## Equus caballus CISD3, CDGSH iron sulfur domain 3

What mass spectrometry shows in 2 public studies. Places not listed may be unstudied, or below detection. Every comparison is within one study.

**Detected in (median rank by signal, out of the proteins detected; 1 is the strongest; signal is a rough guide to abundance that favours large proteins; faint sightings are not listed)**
right ventricle: no. 2000 of 4600 (1 study)
left ventricle: no. 2000 of 4500 (1 study)
left atrium: no. 1900 of 3500 (2 studies, 1700 to 2000)
right atrium: no. 2400 of 4800 (1 study)